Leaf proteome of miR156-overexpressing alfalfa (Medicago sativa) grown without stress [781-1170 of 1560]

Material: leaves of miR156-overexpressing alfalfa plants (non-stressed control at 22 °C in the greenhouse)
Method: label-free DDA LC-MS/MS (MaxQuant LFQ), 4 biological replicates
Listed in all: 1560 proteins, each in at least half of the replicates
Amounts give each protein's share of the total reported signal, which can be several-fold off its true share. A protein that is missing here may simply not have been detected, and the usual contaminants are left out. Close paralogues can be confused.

781. 11439530 (ATP-dependent Clp protease) | 99 ppm
782. 11410895 (Cystathionine beta-synthase (CBS) family protein) | 99 ppm
783. 11421594 (Putative glycosyl transferase, family 8, nucleotide-diphospho-sugar transferase) | 99 ppm
784. MTR_3g101630 (Protein TIC 22, chloroplastic) | 99 ppm
785. 11408305 (Major intrinsic protein (MIP) family transporter) | 98 ppm
786. 11435542 (Methyltransferase type 11) | 98 ppm
787. 11408360 (Translation elongation factor EF-2 subunit) | 98 ppm
788. 11436310 (Putative transcription factor WD40-like family) | 98 ppm
789. 11417830 (ATP synthase D chain) | 98 ppm
790. 25495943 (Glutathione reductase) | 98 ppm
791. 11410170 (Peroxidase) | 97 ppm
792. 25489853 (Dual specificity phosphatase domain protein) | 97 ppm
793. 11418834 (Phospho-2-dehydro-3-deoxyheptonate aldolase) | 97 ppm
794. MTR_4g099470 (RAB GTPase-like protein A2D) | 97 ppm
795. 25485040 (Putative PH domain-containing protein) | 97 ppm
796. 25491331 (3-isopropylmalate dehydratase) | 97 ppm
797. 25490115 (ER membrane protein complex subunit 1) | 96 ppm
798. 25483747 (Histidine--tRNA ligase, cytoplasmic) | 96 ppm
799. 25484827 (Malate dehydrogenase [NADP], chloroplastic) | 96 ppm
800. 11411394 (Aspartate aminotransferase family protein) | 96 ppm
801. 25486287 (Protein ROOT HAIR DEFECTIVE 3 homolog) | 95 ppm
802. 11438100 (Peptidyl-prolyl cis-trans isomerase) | 95 ppm
803. 11444035 (Short-chain dehydrogenase/reductase) | 95 ppm
804. 11408702 (RAB GTPase-like protein A1D) | 94 ppm
805. 11442733 (NAD-dependent isocitrate dehydrogenase) | 94 ppm
806. 11442639 (Cytochrome b-c1 complex subunit Rieske, mitochondrial) | 94 ppm
807. 11424362 (CBS/octicosapeptide/phox/Bemp1 (PB1) domain protein) | 94 ppm
808. 11417070 (UDP-glucuronate decarboxylase) | 94 ppm
809. 25481877 (Serine/Threonine kinase, ABC1 family protein) | 94 ppm
810. 11426313 (Asparagine synthetase [glutamine-hydrolyzing]) | 93 ppm
811. 11411169 (Putative splicing factor 3A subunit 1) | 93 ppm
812. 11435291 (NADH-ubiquinone oxidoreductase 24 kDa subunit, putative) | 93 ppm
813. 25489885 (Patellin-3 protein) | 92 ppm
814. 11437083 (Myosin heavy chain-like protein) | 92 ppm
815. 11443228 (L-ascorbate peroxidase) | 91 ppm
816. 25491018 (Peroxidase) | 91 ppm
817. 11445313 (Transmembrane protein, putative) | 91 ppm
818. 11405354 (U2 snRNP auxilliary factor, large subunit, splicing factor) | 91 ppm
819. 25483759 (Ubiquitin-conjugating enzyme) | 90 ppm
820. 11442126 (CHUP1-like protein) | 90 ppm
821. 11411049 (Fumarylacetoacetase) | 90 ppm
822. 25489579 (Enhanced disease susceptibility protein) | 89 ppm
823. SEO-F3 (Putative sieve element occlusion) | 89 ppm
824. 25496771 (Elongation factor Tu (EF-Tu) GTP-binding family protein) | 89 ppm
825. 25483270 (Carboxypeptidase) | 89 ppm
826. 11407788 (Long-chain acyl-CoA synthetase) | 89 ppm
827. 25490557 (Aldo/keto reductase family oxidoreductase) | 89 ppm
828. 11436932 (RNA helicase) | 88 ppm
829. MTR_2g008070 (Complex III subunit VI) | 88 ppm
830. MTR_3g064940 (Importin-like protein) | 87 ppm
831. 25502158 (COP1-interactive protein, putative) | 87 ppm
832. 11415635 (Peroxidase) | 86 ppm
833. 11435919 (NADH-cytochrome b5 reductase) | 86 ppm
834. 11436147 (Basic blue protein) | 86 ppm
835. 25500667 (Importin-alpha re-exporter, putative) | 86 ppm
836. 11416083 (Carboxypeptidase) | 86 ppm
837. 11424367 (transketolase) | 85 ppm
838. 25490146 (tryptophan--tRNA ligase) | 85 ppm
839. 11417930 (acetyl-CoA C-acyltransferase) | 85 ppm
840. 11446804 (T-complex protein 1 subunit gamma) | 84 ppm
841. 25491022 (Tyrosine--tRNA ligase) | 84 ppm
842. 11429679 (Polyadenylate-binding protein) | 84 ppm
843. 25502051 (GMP synthase [glutamine-hydrolyzing]) | 84 ppm
844. 25482356 (Probable 6-phosphogluconolactonase) | 83 ppm
845. 11440584 (Actin filament bundling protein P-115-ABP) | 83 ppm
846. 25484005 (60S ribosomal L12-like protein) | 83 ppm
847. 25484957 (Dihydrolipoamide acetyltransferase component of pyruvate dehydrogenase complex) | 83 ppm
848. 25500097 (Lysine--tRNA ligase) | 83 ppm
849. 11417108 (peptidylprolyl isomerase) | 83 ppm
850. 11425405 (Guanine nucleotide-exchange protein, putative) | 83 ppm
851. 11409211 (glutaminase) | 83 ppm
852. 11433621 (Pulmonary surfactant-associated protein B) | 82 ppm
853. 25498966 (Histidine biosynthesis hisIE protein) | 81 ppm
854. 11422510 (Canopy-like protein) | 81 ppm
855. 11423209 (argininosuccinate lyase) | 81 ppm
856. 11429907 (2Fe-2S iron-sulfur cluster-binding domain protein) | 81 ppm
857. 11431046 (Leucine aminopeptidase) | 80 ppm
858. 11427133 (Putative thioredoxin-like, peroxiredoxin-like FAM213/AAED1 protein) | 80 ppm
859. GGPPS (Geranylgeranyl pyrophosphate synthase) | 80 ppm
860. 25487483 (Magnesium transporter) | 80 ppm
861. 25500188 (glutamate--tRNA ligase) | 79 ppm
862. 25485754 (Selenoprotein O) | 79 ppm
863. 25500446 (Transmembrane 9 superfamily member) | 79 ppm
864. MTR_0288s0040 (Alpha-1,4 glucan phosphorylase) | 79 ppm
865. rps8 (Small ribosomal subunit protein uS8c) | 79 ppm
866. 11431487 (Putative glycosyltransferase 39) | 78 ppm
867. 25499809 (Putative T-complex protein 1, zeta subunit) | 78 ppm
868. 25488393 (Peptidyl-prolyl cis-trans isomerase) | 78 ppm
869. 11440727 (Carboxypeptidase) | 78 ppm
870. 11415720 (26S proteasome non-ATPase regulatory subunit-like protein) | 78 ppm
871. 25490143 (Malic enzyme) | 78 ppm
872. 11408831 (COP9 signalosome complex subunit 3) | 78 ppm
873. 11418348 (alpha,alpha-trehalose-phosphate synthase (UDP-forming)) | 77 ppm
874. 11437833 (At4g15545-like C-terminal domain-containing protein) | 77 ppm
875. 11441958 (Proteasome subunit beta) | 77 ppm
876. 11434231 (Aspartic proteinase nepenthesin-like protein) | 77 ppm
877. 11434133 (RNA helicase) | 77 ppm
878. 11420682 (Malic enzyme) | 76 ppm
879. 11441252 (Acyl-CoA thioesterase) | 76 ppm
880. 11422203 (Delta-aminolevulinic acid dehydratase) | 76 ppm
881. 11409872 (Proteasome subunit alpha type) | 76 ppm
882. MTR_3g118390 (chitinase) | 76 ppm
883. MTR_1g044720 (Pre-mRNA-processing factor 19) | 76 ppm
884. 25497649 (ABC transporter family F protein PpABCF protein) | 76 ppm
885. 25501722 (Lipoxygenase) | 75 ppm
886. 25500932 (Potassium efflux antiporter) | 75 ppm
887. MTR_8g092630 (Cinnamyl alcohol dehydrogenase-like protein) | 74 ppm
888. 25485142 (Uncharacterized protein) | 74 ppm
889. 25480982 (Putative nucleoid-associated protein YbaB/EbfC family) | 74 ppm
890. 25489111 (leucine--tRNA ligase) | 74 ppm
891. 11419264 (Armadillo/beta-catenin-like repeat protein) | 73 ppm
892. 11434831 (Plastid developmental protein DAG) | 73 ppm
893. 25491371 (Fatty acyl-CoA synthetase family protein) | 73 ppm
894. 11441226 (methionine--tRNA ligase) | 72 ppm
895. 11436648 (Microtubule associated protein, MAP65/ASE1 family protein) | 72 ppm
896. 25493803 (Plasma membrane ATPase) | 72 ppm
897. 11431125 (Complex III subunit II) | 72 ppm
898. 11433504 (NAD(P)-binding rossmann-fold protein) | 72 ppm
899. 25491318 (Alba DNA/RNA-binding protein) | 71 ppm
900. 11414665 (Valine--tRNA ligase, mitochondrial) | 71 ppm
901. 11415048 (phosphoethanolamine N-methyltransferase) | 71 ppm
902. 11436464 (fructokinase) | 71 ppm
903. MTR_4g083150 (Putative nucleotide-binding alpha-beta plait domain, nuclear transport factor 2, NTF2-like protein) | 71 ppm
904. MTR_4g074950 (Enoyl-acyl-carrier reductase) | 70 ppm
905. 11436640 (Plasma membrane ATPase) | 70 ppm
906. 11436484 (Proteasome subunit beta) | 70 ppm
907. MTR_3g027610 (Clustered mitochondria protein homolog) | 70 ppm
908. 11440079 (Pectinesterase) | 70 ppm
909. 25493853 (Eukaryotic translation initiation factor 5A) | 70 ppm
910. 25480320 (Glycoside hydrolase family 1 protein) | 70 ppm
911. MTR_8g098350 (Glutamate--cysteine ligase) | 70 ppm
912. 11430831 (Pre-mRNA-processing factor 39) | 69 ppm
913. MTR_1g086050 (Protein translocase subunit SecA) | 69 ppm
914. 25485515 (Dihydrolipoamide acetyltransferase component of pyruvate dehydrogenase complex) | 69 ppm
915. 11446238 (Mitogen-activated protein kinase) | 69 ppm
916. 11418335 (Mevalonate/galactokinase family protein) | 69 ppm
917. 11427568 (Eukaryotic translation initiation factor 5) | 69 ppm
918. MTR_0002s0650 (H(+)-transporting two-sector ATPase) | 69 ppm
919. 25487524 (Stress responsive A/B barrel domain protein) | 69 ppm
920. 25485634 (Transmembrane protein, putative) | 69 ppm
921. 11434035 (Drug resistance transporter-like ABC domain protein) | 69 ppm
922. MTR_1g085070 (Pectin acetylesterase) | 68 ppm
923. 11419675 (Isocitrate dehydrogenase [NADP]) | 68 ppm
924. 11445777 (Eukaryotic translation initiation factor 3 subunit K) | 68 ppm
925. 11410513 (Arsenical pump-driving ATPase-like protein) | 68 ppm
926. 11436086 (Glycoside hydrolase family 3 protein) | 68 ppm
927. 11442569 (Proteasome subunit beta) | 67 ppm
928. MTR_4g074480 (Anamorsin homolog) | 67 ppm
929. 11411758 (peptidylprolyl isomerase) | 67 ppm
930. MTR_3g014290 (Aspartic proteinase nepenthesin-like protein) | 66 ppm
931. 25491591 (NAD(P)-binding rossmann-fold protein) | 66 ppm
932. MTR_1g116270 (glutathione transferase) | 66 ppm
933. 25493641 (3,5-epimerase/4-reductase) | 66 ppm
934. 11417023 (Dynamin-like protein 1E) | 66 ppm
935. 25488993 (Pyridoxal phosphate homeostasis protein) | 66 ppm
936. 11436555 (Bacterial long-chain fatty acid CoA synthetase) | 66 ppm
937. 11410121 (3-hydroxyisobutyryl-CoA hydrolase) | 66 ppm
938. 11435802 (Multi-copper oxidase-like protein) | 66 ppm
939. 25488126 (ABC-type xenobiotic transporter) | 66 ppm
940. 25481767 (Universal stress family protein) | 66 ppm
941. 11438073 (1-deoxy-D-xylulose-5-phosphate reductoisomerase) | 66 ppm
942. 11443257 (Beta-adaptin-like protein) | 65 ppm
943. 11434754 (DnaJ heat shock amino-terminal domain protein) | 65 ppm
944. 11429687 (indole-3-glycerol-phosphate synthase) | 65 ppm
945. 11412373 (asparagine--tRNA ligase) | 65 ppm
946. 11417478 (Ras-related protein Rab7) | 65 ppm
947. 11445022 (Iron-regulated ABC transporter membrane component SufB) | 64 ppm
948. 11427291 (Activator of 90 kDa heat shock ATPase-like protein) | 64 ppm
949. 25490724 (Fasciclin-like arabinogalactan protein) | 64 ppm
950. 11424480 (Calcium-binding EF hand protein, putative) | 64 ppm
951. 25492353 (Eukaryotic translation initiation factor 2c) | 64 ppm
952. 11434792 (Carbohydrate-binding-like fold protein) | 63 ppm
953. 25484855 (Dual specificity protein phosphatase 4) | 63 ppm
954. 25498527 (Putative tetratricopeptide-like helical domain-containing protein) | 63 ppm
955. 25498007 (Phosphoglucan phosphatase LSF1) | 63 ppm
956. MTR_2g079030 (Protein DETOXIFICATION) | 63 ppm
957. 11445062 (Putative nucleotide-binding alpha-beta plait domain-containing protein) | 63 ppm
958. 11446570 (NADP-dependent D-sorbitol-6-phosphate dehydrogenase) | 63 ppm
959. 25499585 (Flavin-containing monooxygenase) | 63 ppm
960. 25488599 (CXE carboxylesterase) | 63 ppm
961. 11415987 (ABA-responsive protein) | 62 ppm
962. 11443483 (Histone H2A) | 62 ppm
963. 25489759 (Thioredoxin M-type protein) | 62 ppm
964. 25479953 (DUF642 family protein) | 62 ppm
965. 11411366 (Putative transcription factor C2H2 family) | 61 ppm
966. 25483112 (Probable voltage-gated potassium channel subunit beta) | 61 ppm
967. 11420575 (3-dehydroquinate synthase, chloroplastic) | 61 ppm
968. 11440959 (26S proteasome regulatory subunit N5) | 61 ppm
969. 25485056 (NAD(P)-binding rossmann-fold protein) | 61 ppm
970. 25500199 (NADP-dependent alkenal double bond reductase) | 61 ppm
971. 11408903 (NAD(P)H dehydrogenase) | 61 ppm
972. 11416129 (UDP-sulfoquinovose synthase) | 61 ppm
973. 25484216 (60S ribosomal L23-like protein) | 60 ppm
974. 11429551 (Cytochrome P450 family monooxygenase) | 60 ppm
975. 11408017 (Eukaryotic aspartyl protease family protein) | 60 ppm
976. 25494380 (All-trans-retinol 13,14-reductase) | 60 ppm
977. 25484956 (Putative tetratricopeptide-like helical domain-containing protein) | 60 ppm
978. 11432210 (Cytochrome P450 97B1) | 59 ppm
979. 11445637 (glucan endo-1,3-beta-D-glucosidase) | 59 ppm
980. 25494019 (Ribosomal protein S8) | 59 ppm
981. 11418019 (T-complex protein 1 subunit alpha) | 59 ppm
982. 11405364 (General substrate transporter) | 58 ppm
983. 11416106 (UDP-glucose 6-dehydrogenase) | 58 ppm
984. 11405197 (Transducin/WD40 repeat protein) | 58 ppm
985. 11407620 (Peroxidase) | 58 ppm
986. 11424917 (allantoinase) | 57 ppm
987. 11436214 (Putative THUMP domain-containing protein) | 57 ppm
988. MTR_7g079490 (UDP-arabinopyranose mutase) | 57 ppm
989. 25488097 (Glyoxysomal fatty acid beta-oxidation MFP-A protein) | 57 ppm
990. 11436298 (Uncharacterized protein) | 57 ppm
991. 11442185 (Pyruvate dehydrogenase E1 component subunit beta) | 57 ppm
992. 11443591 (Putative NADP-retinol dehydrogenase) | 57 ppm
993. 11423735 (Low PSII accumulation protein) | 57 ppm
994. 25486951 (Sulfurtransferase) | 57 ppm
995. 11434910 (Branched-chain-amino-acid aminotransferase) | 57 ppm
996. MTR_5g073000 (Protein FAR1-RELATED SEQUENCE) | 56 ppm
997. 11436233 (ATP-dependent Clp protease proteolytic subunit) | 56 ppm
998. MTR_8g032340 (Signal recognition particle receptor FtsY) | 56 ppm
999. 11424764 (Putative H(+)-transporting two-sector ATPase) | 56 ppm
1000. 11415756 (Glutathione peroxidase) | 56 ppm
1001. 11434761 (Malic enzyme) | 56 ppm
1002. 25500207 (Alpha/beta fold hydrolase) | 56 ppm
1003. 11438534 (phenylalanine--tRNA ligase) | 56 ppm
1004. 25499577 (RNA-binding (RRM/RBD/RNP motif) family protein) | 55 ppm
1005. 11410760 (Farnesyl pyrophosphate synthase 2) | 55 ppm
1006. 25479594 (DUF3411 domain protein) | 55 ppm
1007. 11425622 (Ureidoglycolate hydrolase) | 55 ppm
1008. 25500443 (Beta-galactosidase) | 55 ppm
1009. 11420392 (Macrophage migration inhibition factor-like protein) | 55 ppm
1010. 11444057 (Calcyclin-binding protein) | 55 ppm
1011. 11420892 (NAD-dependent isocitrate dehydrogenase) | 55 ppm
1012. 11423248 (Aminopeptidase) | 54 ppm
1013. 11429265 (DNA gyrase subunit A, chloroplastic/mitochondrial) | 54 ppm
1014. 11426205 (Ubiquitin carboxyl-terminal hydrolase) | 54 ppm
1015. 25485453 (Fructose-bisphosphate aldolase) | 54 ppm
1016. 11434619 (soluble epoxide hydrolase) | 54 ppm
1017. 11405962 (High mobility group (HMG)-box protein) | 54 ppm
1018. TIL (Temperature-induced lipocalin) | 54 ppm
1019. 11417698 (Protein LHCP TRANSLOCATION DEFECT) | 54 ppm
1020. 11427313 (ER membrane protein complex subunit-like protein) | 53 ppm
1021. 11409952 (ATP-dependent Clp protease proteolytic subunit) | 53 ppm
1022. 25502890 (Kinesin-like protein for actin based movement protein) | 53 ppm
1023. 25494079 (soluble epoxide hydrolase) | 53 ppm
1024. MTR_6g092180 (DUF3456 domain protein) | 53 ppm
1025. 25485698 (methionine--tRNA ligase) | 53 ppm
1026. 11422703 (inositol-3-phosphate synthase) | 52 ppm
1027. 25500115 (Heterogeneous nuclear ribonucleoprotein) | 52 ppm
1028. 11436771 (40S ribosomal protein S12) | 52 ppm
1029. MTR_7g039690 (Cullin 3B) | 52 ppm
1030. 25501884 (Haloacid dehalogenase-like hydrolase) | 52 ppm
1031. 25499686 (Ankyrin repeat protein) | 52 ppm
1032. 11434549 (Calnexin homolog) | 52 ppm
1033. 11406810 (Aldo/keto reductase family oxidoreductase) | 52 ppm
1034. MTR_0002s0590 (Small ribosomal subunit protein uS4c) | 52 ppm
1035. 25501749 (RW1-like protein, putative) | 51 ppm
1036. 25492861 (Putative signal-recognition-particle GTPase) | 51 ppm
1037. 11445312 (non-specific serine/threonine protein kinase) | 50 ppm
1038. 11440930 (Bifunctional aspartate aminotransferase and glutamate/aspartate-prephenate aminotransferase) | 50 ppm
1039. MTR_2g095320 (ATPase, AAA-type, CDC48 protein) | 50 ppm
1040. 25495271 (phosphoribosylformylglycinamidine synthase) | 50 ppm
1041. 11423680 (DNA-binding protein alba protein) | 50 ppm
1042. 25492966 (Rubisco large subunit N-methyltransferase) | 49 ppm
1043. 25480792 (Annexin) | 49 ppm
1044. 25501356 (protein-disulfide reductase) | 49 ppm
1045. 11414398 (Pyruvate dehydrogenase E1 component subunit alpha) | 49 ppm
1046. 25495714 (Glucose-6-phosphate 1-dehydrogenase) | 49 ppm
1047. 11446328 (Calcium-dependent lipid-binding (CaLB domain) family protein) | 49 ppm
1048. MTR_2g006040 (ATP phosphoribosyltransferase) | 49 ppm
1049. 25487434 (Multiprotein bridging factor 1b-like protein) | 48 ppm
1050. 25487932 (Beta'-coat protein) | 48 ppm
1051. 11411058 (Lethal leaf-spot protein, putative) | 48 ppm
1052. 11424546 (Papain family cysteine protease) | 48 ppm
1053. 11419358 (ATP-dependent Clp protease proteolytic subunit) | 48 ppm
1054. 25496400 (Mediator of RNA polymerase II transcription subunit 36a) | 48 ppm
1055. 25495400 (Disease resistance protein (TIR-NBS-LRR class)) | 47 ppm
1056. MTR_4g005900 (RNA recognition motif) | 47 ppm
1057. 11434951 (ADP-ribosylation factor-like protein A1D) | 47 ppm
1058. 11410334 (Aspartokinase-homoserine dehydrogenase) | 47 ppm
1059. 11433087 (3-isopropylmalate dehydrogenase) | 47 ppm
1060. 25485150 (3-oxoacyl-[acyl-carrier-protein] synthase I, chloroplastic) | 47 ppm
1061. 11431403 (NADH:ubiquinone oxidoreductase protein) | 47 ppm
1062. CYP73A3 (Trans-cinnamate 4-monooxygenase) | 47 ppm
1063. 11407588 (26S proteasome non-ATPase regulatory subunit 1 homolog) | 47 ppm
1064. 25501353 (protein-disulfide reductase) | 47 ppm
1065. 11411101 (Plant/K24G6-12 protein) | 47 ppm
1066. 25488224 (ATP-dependent zinc metalloprotease FTSH protein) | 47 ppm
1067. 11432032 (DnaJ protein ERDJ3B) | 47 ppm
1068. 11415233 (LRR receptor-like kinase) | 47 ppm
1069. 11436153 (Protein transporter) | 46 ppm
1070. 11413719 (glutathione transferase) | 46 ppm
1071. 11441854 (Protease Do-like protein) | 46 ppm
1072. 25486162 (starch synthase) | 46 ppm
1073. 11412251 (Histidinol dehydrogenase, chloroplastic) | 46 ppm
1074. 11424595 (Tryptophan synthase) | 45 ppm
1075. 11419221 (Beta-galactosidase) | 45 ppm
1076. 11443832 (Aldo/keto reductase) | 45 ppm
1077. 11442573 (Aldehyde dehydrogenase 1) | 45 ppm
1078. 25482249 (Photosystem I reaction center subunit psaK, chloroplastic) | 45 ppm
1079. 25489829 (Chalcone-flavonone isomerase family protein) | 44 ppm
1080. 25489534 (Putative Rhodanese-like domain-containing protein) | 44 ppm
1081. 25482483 (CCT-theta) | 44 ppm
1082. 11420971 (Coatomer subunit delta) | 44 ppm
1083. MTR_1g017520 (Pre-mRNA-processing 40A-like protein) | 43 ppm
1084. 11405689 (Pathogenesis-related protein bet V I family protein) | 43 ppm
1085. 11418463 (Enoyl-CoA hydratase/delta3,5-delta2,4-dienoyl-CoA isomerase) | 43 ppm
1086. 25483980 (Putative TPM domain-containing protein) | 43 ppm
1087. 11435963 (Mitochondrial import inner membrane translocase subunit) | 43 ppm
1088. 11435782 (Eukaryotic translation initiation factor iso4G) | 43 ppm
1089. 25492857 (Calcium-binding EF-hand protein) | 43 ppm
1090. 11426038 (Stromal processing peptidase, chloroplastic) | 43 ppm
1091. 11405158 (Prefoldin) | 43 ppm
1092. MTR_6g069685 (Ketose-bisphosphate aldolase class-II family protein) | 42 ppm
1093. 11422541 (Cytochrome c1, heme protein) | 42 ppm
1094. 11417848 (ubiquitinyl hydrolase 1) | 42 ppm
1095. MTR_3g058540 (leucine--tRNA ligase) | 42 ppm
1096. 11436300 (Putative Heat shock chaperonin-binding, tetratricopeptide-like helical domain-containing protein) | 42 ppm
1097. IAR34 (Auxin conjugate hydrolase) | 41 ppm
1098. 25481145 (Alpha/beta hydrolase family protein) | 41 ppm
1099. 11426097 (Long-chain-fatty-acid--CoA ligase) | 41 ppm
1100. 25484173 (Glutaredoxin C4) | 41 ppm
1101. 25482256 (Putative lupus La protein) | 41 ppm
1102. 11430427 (Lipoxygenase) | 41 ppm
1103. 25486549 (beta-ketoacyl-[acyl-carrier-protein] synthase I) | 41 ppm
1104. 11405633 (Succinate dehydrogenase [ubiquinone] flavoprotein subunit, mitochondrial) | 41 ppm
1105. 11444467 (Pantothenate kinase) | 41 ppm
1106. 11434404 (Homoserine kinase) | 41 ppm
1107. 11409927 (glutathione transferase) | 41 ppm
1108. 25493872 (UDP-glucose 6-dehydrogenase) | 40 ppm
1109. 25495318 (Chorismate mutase) | 40 ppm
1110. 11431985 (Protein arginine N-methyltransferase) | 40 ppm
1111. 11422976 (phosphoglucomutase (alpha-D-glucose-1,6-bisphosphate-dependent)) | 40 ppm
1112. 11439215 (isoleucine--tRNA ligase) | 40 ppm
1113. 11416614 (Eukaryotic translation initiation factor SUI1) | 40 ppm
1114. 11416430 (fructose-bisphosphatase) | 40 ppm
1115. 25489345 (Putative pentapeptide) | 40 ppm
1116. 11412497 (glucan endo-1,3-beta-D-glucosidase) | 40 ppm
1117. 11446923 (Malic enzyme) | 40 ppm
1118. 25492775 (Putative tripeptidyl-peptidase II) | 40 ppm
1119. MTR_4g036220 (Nod factor-binding lectin-nucleotide phosphohydrolase) | 40 ppm
1120. 11409116 (Protein decapping-like protein) | 39 ppm
1121. 25489487 (Purple acid phosphatase) | 39 ppm
1122. 25494374 (Acetyltransferase (GNAT) domain protein) | 39 ppm
1123. MTR_0025s0060 (tripeptidyl-peptidase II) | 39 ppm
1124. 25498735 (Glycosyltransferase) | 39 ppm
1125. 25499572 (Nuclear pore localization protein NPL4) | 39 ppm
1126. 25492716 (Phospholipase A-2-activating protein) | 39 ppm
1127. MTR_7g006260 (Phosphoenolpyruvate carboxylase-like protein) | 39 ppm
1128. 25492545 (RAB GTPase-like protein A1D) | 39 ppm
1129. 11418867 (ubiquitinyl hydrolase 1) | 39 ppm
1130. 11407262 (40S ribosomal protein S4) | 39 ppm
1131. 25496982 (Phosphotransferase) | 38 ppm
1132. 25500064 (Large ribosomal subunit protein uL4c) | 38 ppm
1133. 11411098 (ERBB-3 BINDING PROTEIN 1) | 38 ppm
1134. 11410040 (Mog1/PsbP/DUF1795-like photosystem II reaction center PsbP family protein) | 38 ppm
1135. 11434138 (Phenylalanine ammonia-lyase) | 38 ppm
1136. 11417003 (signal peptidase I) | 38 ppm
1137. 11412983 (Putative 2-methylene-furan-3-one reductase) | 38 ppm
1138. 11424728 (Porin/voltage-dependent anion-selective channel protein) | 37 ppm
1139. 25493634 (PGR5-like protein 1A) | 37 ppm
1140. MTR_2g009690 (Dynamin 3A-like protein) | 37 ppm
1141. 25482164 (Proteasome subunit alpha type) | 37 ppm
1142. MTR_2g023910 (Fungal proteinase A, aspartic proteinase superfamily protein) | 37 ppm
1143. MTR_7g053180 (60S ribosomal protein L32-1) | 37 ppm
1144. 11420725 (Cyanobacterial and plant NDH-1 subunit O) | 37 ppm
1145. 11407634 (RNA helicase) | 36 ppm
1146. MTR_1g090773 (Binding to TOMV RNA 1L (Long form) protein) | 36 ppm
1147. 11411563 (Putative acyl-lipid Delta(12)-acetylenase) | 36 ppm
1148. 11426151 (Prohibitin) | 36 ppm
1149. 25489848 (Superoxide dismutase) | 36 ppm
1150. 11430909 (Dirigent protein) | 36 ppm
1151. 11421951 (Putative PsbP family protein) | 36 ppm
1152. 25486138 (Polyadenylate-binding protein RBP47B) | 36 ppm
1153. 11426959 (Iron-regulated ABC transporter ATPase protein) | 36 ppm
1154. 11422286 (2-hydroxyisoflavanone dehydratase) | 35 ppm
1155. 25487886 (Outer envelope pore protein) | 35 ppm
1156. 11434471 (Proton gradient regulation protein) | 35 ppm
1157. 11426510 (PAP fibrillin domain protein,expressed protein) | 35 ppm
1158. 11423271 (threonine synthase) | 35 ppm
1159. 11418666 (Actin-related protein 7) | 35 ppm
1160. 11406524 (inorganic diphosphatase) | 35 ppm
1161. MTR_5g091710 (Tropomyosin-like protein, putative) | 35 ppm
1162. 25491136 (Putative pentapeptide) | 35 ppm
1163. 11445197 (Plant/T32A16-60 protein) | 35 ppm
1164. 25491133 (Importin beta-like protein) | 35 ppm
1165. 25482265 (glutamate synthase (NADH)) | 35 ppm
1166. 25500194 (NADP-dependent alkenal double bond reductase) | 35 ppm
1167. 11436499 (Cysteine-rich RLK (Receptor-like kinase) protein) | 35 ppm
1168. 11439410 (Caffeoyl-CoA 3-O-methyltransferase) | 35 ppm
1169. 11408726 (HEAT) | 35 ppm
1170. 11437013 (AT-hook motif nuclear-localized protein) | 34 ppm